== Macaca fascicularis brain cDNA clone: QmoA-10580, similar to human neuritin 1 (NRN1), mRNA, RefSeq: NM_016588.2 (NRN1), Macaca fascicularis ==

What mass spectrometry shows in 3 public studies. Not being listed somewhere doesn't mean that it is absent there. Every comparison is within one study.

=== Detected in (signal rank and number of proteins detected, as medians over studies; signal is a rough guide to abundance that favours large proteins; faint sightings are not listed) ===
- cerebrospinal fluid: no. 370 of 640 (1 study)
- cerebral cortex: no. 1400 of 5300 (1 study)
- spinal cord: no. 3300 of 5200 (1 study)

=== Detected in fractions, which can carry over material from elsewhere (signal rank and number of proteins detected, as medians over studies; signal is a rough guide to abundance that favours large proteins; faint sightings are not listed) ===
- cerebral cortex, synaptosomes: no. 1000 of 7900 (1 study)